== PG 15:0_18:1 ==

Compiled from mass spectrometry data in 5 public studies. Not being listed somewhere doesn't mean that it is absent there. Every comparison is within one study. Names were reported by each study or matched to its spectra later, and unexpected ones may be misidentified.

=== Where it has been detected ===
1771 cells (Canis lupus familiaris) | 1 study
Angus cells (Canis lupus familiaris) | 1 study
Bliley cells (Canis lupus familiaris) | 1 study
C2 cells (Canis lupus familiaris) | 1 study
CML6M cells (Canis lupus familiaris) | 1 study
CMT12 cells (Canis lupus familiaris) | 1 study
CMT27 cells (Canis lupus familiaris) | 1 study
CTAC cells (Canis lupus familiaris) | 1 study
D17 cells (Canis lupus familiaris) | 1 study
Den-HSA cells (Canis lupus familiaris) | 1 study
Kinsey cells (Canis lupus familiaris) | 1 study
Moresco cells (Canis lupus familiaris) | 1 study
Nike cells (Canis lupus familiaris) | 1 study
OS24 cells (Canis lupus familiaris) | 1 study
OSA8 cells (Canis lupus familiaris) | 1 study
PARKS cells (Canis lupus familiaris) | 1 study
Tyler1 cells (Canis lupus familiaris) | 1 study
Yamane cells (Canis lupus familiaris) | 1 study
skeletal muscle (Danio rerio) | 1 study
A375 cells (Homo sapiens) | 1 study
feces (Mus musculus) | 1 study
cultured cells (Mycoplasma mycoides) | 1 study

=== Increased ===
vemurafenib-resistant vs parental [human A375 melanoma cells]: 2.8× (n=4)

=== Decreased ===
ranolazine vs no ranolazine, in vemurafenib-resistant cells [human A375 melanoma cells]: 2.1× (n=4)